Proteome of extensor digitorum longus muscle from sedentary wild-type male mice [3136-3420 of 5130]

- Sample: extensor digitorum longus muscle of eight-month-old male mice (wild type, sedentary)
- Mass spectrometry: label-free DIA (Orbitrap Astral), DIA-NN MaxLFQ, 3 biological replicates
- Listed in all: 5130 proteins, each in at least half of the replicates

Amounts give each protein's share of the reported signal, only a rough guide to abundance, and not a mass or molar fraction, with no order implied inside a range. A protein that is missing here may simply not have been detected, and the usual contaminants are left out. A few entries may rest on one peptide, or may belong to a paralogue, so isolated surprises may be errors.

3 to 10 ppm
- Abca8b ABC-type organic anion transporter ABCA8B
- Abcd1 ATP-binding cassette sub-family D member 1
- Abraxas2 BRISC complex subunit Abraxas 2
- Acbd5 Acyl-CoA-binding domain-containing protein 5
- Acin1 Apoptotic chromatin condensation inducer in the nucleus
- Adam10 Disintegrin and metalloproteinase domain-containing protein 10
- Adck5 Uncharacterized aarF domain-containing protein kinase 5
- Agbl1 Cytosolic carboxypeptidase 4
- Agpat5 1-acyl-sn-glycerol-3-phosphate acyltransferase epsilon
- Agt Angiotensinogen
- Aip AH receptor-interacting protein
- Alg2 Alpha-1,3/1,6-mannosyltransferase ALG2
- Alg5 Dolichyl-phosphate beta-glucosyltransferase
- Angptl2 Angiopoietin-related protein 2
- Ankfy1 Rabankyrin-5
- Ankh Mineralization regulator ANKH
- Ankle2 Ankyrin repeat and LEM domain-containing protein 2
- Ankrd23 Ankyrin repeat domain-containing protein 23
- Ano6 Anoctamin-6
- Arfgap1 ADP-ribosylation factor GTPase-activating protein 1
- Arhgap1 Rho GTPase-activating protein 1
- Arhgap10 Rho GTPase-activating protein 10
- Arhgap17 Rho GTPase-activating protein 17
- Arhgef1 Rho guanine nucleotide exchange factor 1
- Arrb1 Beta-arrestin-1
- Asb14 Ankyrin repeat and SOCS box protein 14
- Asb15 Ankyrin repeat and SOCS box protein 15
- Asb4 Ankyrin repeat and SOCS box protein 4
- Atp6ap1 V-type proton ATPase subunit S1
- Atxn2l Ataxin-2-like protein
- B3galnt2 UDP-GalNAc:beta-1,3-N-acetylgalactosaminyltransferase 2
- Bcas1 Breast carcinoma-amplified sequence 1 homolog
- Bccip BRCA2 and CDKN1A-interacting protein
- Bclaf1 Bcl-2-associated transcription factor 1
- Bltp1 Bridge-like lipid transfer protein family member 1
- C6 Complement component C6
- C9 Complement component C9
- Cad Multifunctional protein CAD
- Card19 Caspase recruitment domain-containing protein 19
- Ccar1 Cell division cycle and apoptosis regulator protein 1
- Ccdc22 Coiled-coil domain-containing protein 22
- Ccdc43 Coiled-coil domain-containing protein 43
- Ccdc51 Mitochondrial potassium channel
- Cd93 Complement component C1q receptor
- Cdip1 Cell death-inducing p53-target protein 1
- Cds2 Phosphatidate cytidylyltransferase 2
- Cers2 Ceramide synthase 2
- Chac2 Putative glutathione-specific gamma-glutamylcyclotransferase 2
- Chchd6 MICOS complex subunit Mic25
- Chmp1b1/Chmp1b2 Charged multivesicular body protein 1B1
- Chmp3 Charged multivesicular body protein 3
- Ciao3 Cytosolic iron-sulfur assembly component 3
- Clint1 Clathrin interactor 1
- Cnn3 Calponin-3
- Cnst Consortin
- Cox16 Cytochrome c oxidase assembly protein COX16 homolog, mitochondrial
- Cpsf7 Cleavage and polyadenylation specificity factor subunit 7
- Cyb5d2 Neuferricin
- Cybc1 Cytochrome b-245 chaperone 1
- Cyfip1 Cytoplasmic FMR1-interacting protein 1
- Cyp2d22 Cytochrome P450
- Cyth2/Cyth1 Cytohesin-2
- Dab2 Disabled homolog 2
- Dennd4c DENN domain-containing protein 4C
- Dhps Deoxyhypusine synthase
- Dnajb2 DnaJ homolog subfamily B member 2
- Dnajc7 DnaJ homolog subfamily C member 7
- Drg1 Developmentally-regulated GTP-binding protein 1
- Dynlrb1 Dynein light chain roadblock-type 1
- Edc4 Enhancer of mRNA-decapping protein 4
- Eef2k Eukaryotic elongation factor 2 kinase
- Efl1 Elongation factor-like GTPase 1
- Elmod2 ELMO domain-containing protein 2
- Eng Endoglin
- Epn2 Epsin-2
- Eps15 Epidermal growth factor receptor substrate 15
- Epx Eosinophil peroxidase
- Ergic1 Endoplasmic reticulum-Golgi intermediate compartment protein 1
- F12 Coagulation factor XII
- Fbxo3 F-box only protein 3
- Fmc1 Protein FMC1 homolog
- Fndc1 Fibronectin type III domain-containing 1
- Fto Alpha-ketoglutarate-dependent dioxygenase FTO
- Gfpt1/Gfpt2 Glutamine--fructose-6-phosphate aminotransferase [isomerizing] 1
- Gimap4 GTPase IMAP family member 4
- Glyr1 Cytokine-like nuclear factor N-PAC
- Gnao1 Guanine nucleotide-binding protein G(o) subunit alpha
- Gnaq Guanine nucleotide-binding protein G(q) subunit alpha
- Gnpda2 Glucosamine-6-phosphate deaminase 2
- Golga3 Golgin subfamily A member 3
- Golga4 Golgin subfamily A member 4
- Gstt2 Glutathione S-transferase theta-2
- Hars2 Histidine--tRNA ligase, mitochondrial
- Herc1 HECT and RLD domain-containing E3 ubiquitin protein ligase family member 1
- Hmcn2 Hemicentin-2
- Hnmt Histamine N-methyltransferase
- Hnrnpa0 Heterogeneous nuclear ribonucleoprotein A0
- Hnrnpul1 Heterogeneous nuclear ribonucleoprotein U-like protein 1
- Htatip2 Protein HTATIP2
- Htatsf1 17S U2 SnRNP complex component HTATSF1
- Ifi204/Ifi205a Interferon-activable protein 204
- Ighv10-1 Immunoglobulin heavy variable V10-3
- Iigp1 Interferon-inducible GTPase 1
- Itgav Integrin alpha-V
- Itgb1bp2 Integrin beta-1-binding protein 2
- Kcmf1 E3 ubiquitin-protein ligase KCMF1
- Kctd12 BTB/POZ domain-containing protein KCTD12
- Klhl22 Kelch-like protein 22
- Kti12 Protein KTI12 homolog
- Lias Lipoyl synthase, mitochondrial
- Lipe Hormone-sensitive lipase
- Lmf2 Lipase maturation factor 2
- Lrrc14b Leucine-rich repeat-containing protein 14B
- Lrrc38 Leucine-rich repeat-containing protein 38
- Lsm12 Protein LSM12
- Lsm6 U6 snRNA-associated Sm-like protein LSm6
- Lyrm7 Complex III assembly factor LYRM7
- Lyve1 Lymphatic vessel endothelial hyaluronic acid receptor 1
- M6pr Cation-dependent mannose-6-phosphate receptor
- Man2c1 Alpha-mannosidase 2C1
- Map1a Microtubule-associated protein 1A
- Mapda N6-Methyl-AMP deaminase
- Mapkapk3 MAP kinase-activated protein kinase 3
- Matn2 Matrilin-2
- Mbl2 Mannose-binding protein C
- Mdga1 MAM domain-containing glycosylphosphatidylinositol anchor protein 1
- Mef2d Myocyte-specific enhancer factor 2D
- Mettl13 eEF1A lysine and N-terminal methyltransferase
- Mfsd10 Major facilitator superfamily domain-containing protein 10
- Mia2 Melanoma inhibitory activity protein 2
- Mindy1 Ubiquitin carboxyl-terminal hydrolase MINDY-1
- Mob1b/Mob1a MOB kinase activator 1B
- Mocs3 Adenylyltransferase and sulfurtransferase MOCS3
- Mon2 Protein MON2 homolog
- Mre11 Double-strand break repair protein MRE11
- Mrpl1 Large ribosomal subunit protein uL1m
- Mrpl2 Large ribosomal subunit protein uL2m
- Mrps18c Small ribosomal subunit protein bS18m
- Mrps23 Small ribosomal subunit protein mS23
- Mrps33 Small ribosomal subunit protein mS33
- Mrps9 Small ribosomal subunit protein uS9m
- Mrto4 mRNA turnover protein 4 homolog
- Mtfr1l Mitochondrial fission regulator 1-like
- Mtg1 Mitochondrial ribosome-associated GTPase 1
- Mtrex Exosome RNA helicase MTR4
- Mtrr Methionine synthase reductase
- Mul1 Mitochondrial ubiquitin ligase activator of NFKB 1
- Mvb12b Multivesicular body subunit 12B
- Mvk Mevalonate kinase
- Myo1b Unconventional myosin-Ib
- Ncstn Nicastrin
- Ndrg3 Protein NDRG3
- Ndufaf7 Protein arginine methyltransferase NDUFAF7, mitochondrial
- Nfatc1 Nuclear factor of activated T-cells, cytoplasmic 1
- Nln Neurolysin, mitochondrial
- Nop56 Nucleolar protein 56
- Nsun2 RNA cytosine C(5)-methyltransferase NSUN2
- Nt5c2 Cytosolic purine 5'-nucleotidase
- Nudt13 NAD(P)H pyrophosphatase NUDT13, mitochondrial
- Nudt21 Cleavage and polyadenylation specificity factor subunit 5
- Nudt4 Diphosphoinositol polyphosphate phosphohydrolase 2
- Nup205 Nucleoporin 205
- Nup210 Nuclear pore membrane glycoprotein 210
- Nup214 Nuclear pore complex protein Nup214
- Nup50 Nuclear pore complex protein Nup50
- Nup54 Nuclear pore complex protein Nup54
- P33monox Putative monooxygenase p33MONOX
- Pald1 Paladin
- Pars2 Probable proline--tRNA ligase, mitochondrial
- Pcbd2 Pterin-4-alpha-carbinolamine dehydratase 2
- Pck2 Phosphoenolpyruvate carboxykinase [GTP], mitochondrial
- Pdf Peptide deformylase, mitochondrial
- Pdxdc1 Pyridoxal-dependent decarboxylase domain-containing protein 1
- Pex10 Peroxisome biogenesis factor 10
- Pex14 Peroxisomal membrane protein PEX14
- Pick1 PRKCA-binding protein
- Plbd2 Putative phospholipase B-like 2
- Plcg1 1-phosphatidylinositol 4,5-bisphosphate phosphodiesterase gamma-1
- Plcl2 Inactive phospholipase C-like protein 2
- Plekhf1 Pleckstrin homology domain-containing family F member 1
- Plp1 Myelin proteolipid protein
- Plrg1 Pleiotropic regulator 1
- Pnpo Pyridoxine-5'-phosphate oxidase
- Podn Podocan
- Porcn Protein-serine O-palmitoleoyltransferase porcupine
- Ppm1l Protein phosphatase 1L
- Prkaa1 5'-AMP-activated protein kinase catalytic subunit alpha-1
- Prrc2c Protein PRRC2C
- Pspc1 Paraspeckle component 1
- Ptbp1/Ptbp3 Polypyrimidine tract-binding protein 1
- Ptbp2 Polypyrimidine tract-binding protein 2
- Ptp4a3 Protein tyrosine phosphatase type IVA 3
- Ptrhd1 Putative peptidyl-tRNA hydrolase PTRHD1
- Rab22a Ras-related protein Rab-22A
- Rabep1 Rab GTPase-binding effector protein 1
- Rabl6 Rab-like protein 6
- Rangap1 Ran GTPase-activating protein 1
- Rbbp7 Histone-binding protein RBBP7
- Rbms1 RNA-binding motif, single-stranded-interacting protein 1
- Rdh13 Retinol dehydrogenase 13
- Retreg3 Reticulophagy regulator 3
- Rhob Rho-related GTP-binding protein RhoB
- Ric8a Chaperone Ric-8A
- Rnaset2a/Rnaset2b Ribonuclease T2-A
- Rps6kb1 Ribosomal protein S6 kinase beta-1
- Rptor Regulatory-associated protein of mTOR
- Rragc Ras-related GTP-binding protein C
- Rrm2b Ribonucleoside-diphosphate reductase subunit M2 B
- Rwdd1 RWD domain-containing protein 1
- Safb Scaffold attachment factor B1
- Scfd1 Sec1 family domain-containing protein 1
- Sdhaf1 Succinate dehydrogenase assembly factor 1, mitochondrial
- Sec16a Protein transport protein Sec16A
- Senp8 Sentrin-specific protease 8
- Serinc1 Serine incorporator 1
- Serpinb8 Serpin B8
- Sh3rf2 E3 ubiquitin-protein ligase SH3RF2
- Shoc2 Leucine-rich repeat protein SHOC-2
- Skic2 Superkiller complex protein 2
- Slc25a13 Electrogenic aspartate/glutamate antiporter SLC25A13, mitochondrial
- Slc25a29 Mitochondrial basic amino acids transporter
- Slc44a1 Choline transporter-like protein 1
- Smad4 Mothers against decapentaplegic homolog 4
- Smarcc2 SWI/SNF complex subunit SMARCC2
- Smc1a Structural maintenance of chromosomes protein 1A
- Smox Spermine oxidase
- Smpdl3a Cyclic GMP-AMP phosphodiesterase SMPDL3A
- Smu1 WD40 repeat-containing protein SMU1
- Smyd5 Protein-lysine N-trimethyltransferase SMYD5
- Snx9 Sorting nexin-9
- Sparc SPARC
- Srp14 Signal recognition particle 14 kDa protein
- Srrm2 Serine/arginine repetitive matrix protein 2
- Srsf6 Serine/arginine-rich splicing factor 6
- Stab1 Stabilin-1
- Stard10 START domain-containing protein 10
- Stk11 Serine/threonine-protein kinase STK11
- Strip1 Striatin-interacting protein 1
- Stub1 E3 ubiquitin-protein ligase CHIP
- Stx17 Syntaxin-17
- Syvn1 E3 ubiquitin-protein ligase synoviolin
- Tars2 Threonine--tRNA ligase, mitochondrial
- Tbcd Tubulin-specific chaperone D
- Tcerg1 Transcription elongation regulator 1
- Tead1 Transcriptional enhancer factor TEF-1
- Tgoln1 Trans-Golgi network integral membrane protein 1
- Thap4 Peroxynitrite isomerase THAP4
- Thumpd1 THUMP domain-containing protein 1
- Tia1/Tial1 Cytotoxic granule associated RNA binding protein TIA1
- Tial1 Nucleolysin TIAR
- Timm8b Mitochondrial import inner membrane translocase subunit Tim8 B
- Tjp2 Tight junction protein 2
- Tkfc Triokinase/FMN cyclase
- Tmem201 Transmembrane protein 201
- Tmem214 Transmembrane protein 214
- Tmlhe Trimethyllysine dioxygenase, mitochondrial
- Tnnt2 Troponin T, cardiac muscle
- Tnpo2 Transportin-2
- Top3b DNA topoisomerase 3-beta-1
- Tp53bp1 TP53-binding protein 1
- Tpsb2 Tryptase beta-2
- Trappc1 Trafficking protein particle complex subunit 1
- Trappc6b Trafficking protein particle complex subunit 6B
- Trim12c Tripartite motif-containing 12C
- Trim55 Tripartite motif-containing 55
- Tsc2 Tuberin
- Tsnax Translin-associated protein X
- Ttc7b Tetratricopeptide repeat protein 7B
- Txndc9 Thioredoxin domain-containing protein 9
- Ubl3 Ubiquitin-like protein 3
- Uqcc5 Ubiquinol-cytochrome c reductase complex assembly factor 5
- Use1 Vesicle transport protein USE1
- Usp19 Ubiquitin carboxyl-terminal hydrolase 19
- Vac14 Protein VAC14 homolog
- Vasp Vasodilator-stimulated phosphoprotein
- Vps39 Vam6/Vps39-like protein
- Vps45 Vacuolar protein sorting-associated protein 45
- Wdr26 WD repeat-containing protein 26
- Wdr37 WD repeat-containing protein 37
- Wnk2 Serine/threonine-protein kinase WNK2
- Xrcc5 X-ray repair cross-complementing protein 5
- Xrcc6 X-ray repair cross-complementing protein 6
- Zc3h15 Zinc finger CCCH domain-containing protein 15
- Zfand6 AN1-type zinc finger protein 6
- Zw10 Centromere/kinetochore protein zw10 homolog